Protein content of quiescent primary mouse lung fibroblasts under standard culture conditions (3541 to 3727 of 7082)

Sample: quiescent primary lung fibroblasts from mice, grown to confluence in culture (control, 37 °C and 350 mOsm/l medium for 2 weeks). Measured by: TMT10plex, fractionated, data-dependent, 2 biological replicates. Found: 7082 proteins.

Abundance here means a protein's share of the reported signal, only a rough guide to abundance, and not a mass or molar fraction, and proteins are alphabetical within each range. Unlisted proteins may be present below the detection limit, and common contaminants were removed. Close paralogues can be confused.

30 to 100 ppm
Abcb7 [Q61102]; Abcc4 [E9Q236]; Abhd14b [Q8VCR7]; Ahr [Q8R4S6]; Akap1 [O08715]; Akr1c14 [Q91WT7]; Akt2 [Q60823]; Anapc2 [Q8BZQ7]; Anapc4 [Q91W96]; Apaf1 [O88879]; Arih1 [Q9Z1K5]; Armc1 [Q9D7A8]; Arpc1a [Q9R0Q6]; Arpc5l [Q9D898]; Arpp19 [P56212]; Atad2 [Q8CDM1]; Atp9b [P98195]; B3glct [Q8BHT6]; Bckdhb [Q6P3A8]; Bnip2 [O54940]; Cbx1 [P83917]; Cc2d1b [Q8BRN9]; Cdc40 [Q9DC48].
Cdc42bpg [Q80UW5]; Cdk9 [Q99J95]; Cdr2l [A2A6T1]; Cebpz [P53569]; Cep131 [Q62036]; Cercam [A3KGW5]; Cic [Q924A2]; Cnot6l [Q8VEG6]; Coq9 [Q8K1Z0]; Crat [P47934]; Ctsf [Q9R013]; Ctsh [P49935]; Cutc [Q9D8X1]; Cyp51a1 [Q8K0C4]; Dad1 [P61804]; Dcp1a [Q91YD3]; Decr2 [Q9WV68]; Degs1 [O09005]; Dennd3 [A2RT67]; Dip2b [Q3UH60]; Dipk2a [Q3USZ8]; Dnajb2 [Q9QYI5]; Dnajc7 [Q9QYI3].
Dr1 [Q91WV0]; Eef1akmt2 [Q9D853]; Elmod2 [Q8BGF6]; Erg28 [Q9ERY9]; Exosc5 [Q9CRA8]; Exosc7 [Q9D0M0]; Fahd1 [Q8R0F8]; Fam3a [Q9D8T0]; Fcgrt [Q61559]; Fn3krp [Q8K274]; Fra10ac1 [Q8BP78]; Fuom [Q8R2K1]; Gabarapl2 [P60521]; Gdap2 [Q9DBL2]; Glmn [Q8BZM1]; Gnai3 [Q9DC51]; Gpr107 [Q8BUV8]; Gtf2b [P62915]; Gulp1 [Q8K2A1]; Hagh [Q99KB8]; Hdac6 [Q9Z2V5]; Hdac7 [Q8C2B3]; Hectd3 [Q3U487].
Hpf1 [Q8CFE2]; Hs6st2 [Q80UW0]; Ifrd1 [P19182]; Ikbkg [O88522]; Itgb3 [O54890]; Itgb6 [Q9Z0T9]; Iws1 [Q8C1D8]; Jmjd6 [Q9ERI5]; Jpt2 [Q6PGH2]; Kank4 [Q6P9J5]; Kdsr [Q6GV12]; Larp4b [Q6A0A2]; Ldah [Q8BVA5]; Lpgat1 [Q91YX5]; Lrrc58 [Q3UGP9]; Lrrfip2 [Q91WK0]; Lsm6 [P62313]; Man2a2 [Q8BRK9]; Map6 [Q7TSJ2]; Mapk9 [Q9WTU6]; Mcm2 [P97310]; Mcm5 [P49718]; Med11 [Q9D8C6].
Mff [Q6PCP5]; Mob1a [Q921Y0]; Mob4 [Q6PEB6]; Mpp2 [Q9WV34]; Mrpl15 [Q9CPR5]; Mrps2 [Q924T2]; Mthfs [Q9D110]; Mvb12a [Q78HU3]; Myh11 [O08638]; Myl9 [Q9CQ19]; Nbeal1 [E9PYP2]; Ndufa12 [Q7TMF3]; Ndufb11 [O09111]; Ndufb9 [Q9CQJ8]; Ndufs7 [Q9DC70]; Nfil3 [O08750]; Nfix [P70257]; Ntan1 [Q64311]; Ntmt1 [Q8R2U4]; Nubp2 [Q9R061]; Nvl [Q9DBY8]; P33monox [Q9DBN4]; Pam16 [Q9CQV1].
Pard3 [B7ZNY3]; Pelp1 [Q9DBD5]; Pik3ca [P42337]; Pkp2 [Q9CQ73]; Plaat3 [Q8R3U1]; Plxna4 [Q80UG2]; Polr2h [Q923G2]; Ppil3 [Q9D6L8]; Ppp3r1 [Q63810]; Ppp4r1 [Q8K2V1]; Prkab1 [Q9R078]; Psmg2 [Q9EST4]; Rasa3 [Q60790]; Rbbp5 [Q8BX09]; Rbm27 [Q5SFM8]; Rbm42 [Q91V81]; Rnf14 [Q9JI90]; Rpl22l1 [Q9D7S7]; Rpl26 [P61255]; Rps20 [P60867]; Rrp1b [Q91YK2]; Rufy3 [Q9D394]; Saraf [Q8R3Q0].
Scaf8 [Q6DID3]; Scamp1 [Q8K021]; Serpinb8 [O08800]; Sgce [O70258]; Sh3bgrl3 [Q91VW3]; Slc1a4 [O35874]; Slc25a10 [Q9QZD8]; Slc25a22 [Q9D6M3]; Smpd2 [O70572]; Snrpd1 [P62315]; Spty2d1 [Q68FG3]; St3gal1 [P54751]; Stambp [Q9CQ26]; Stk11 [Q9WTK7]; Stx18 [Q8VDS8]; Supt4h1b/Supt4h1a [Q9Z199]; Supv3l1 [Q80YD1]; Syf2 [Q9D198]; Synj2 [Q9D2G5]; Tango6 [Q8C3S2]; Tbc1d17 [Q8BYH7]; Tbrg4 [Q91YM4]; Tefm [Q5SSK3].
Thnsl2 [Q80W22]; Thtpa [Q8JZL3]; Tjap1 [Q9DCD5]; Tnfaip3 [Q60769]; Tor3a [Q9ER38]; Tpmt [O55060]; Tprg1l [Q9DBS2]; Trim47 [Q8C0E3]; Trip4 [Q9QXN3]; Tsr1 [Q5SWD9]; Tulp3 [O88413]; Twf2 [Q9Z0P5]; Ubp1 [Q811S7]; Uqcc2 [Q9CQY6]; Utp20 [Q5XG71]; Utp4 [Q8R2N2]; Vkorc1l1 [Q6TEK5]; Vps53 [Q8CCB4]; Wdr18 [Q4VBE8]; Wdr26 [Q8C6G8]; Wdr33 [Q8K4P0]; Wdr75 [Q3U821]; Yipf3 [Q3UDR8].
Ythdc1 [E9Q5K9]; Zfyve1 [Q810J8]; Zzef1 [Q5SSH7].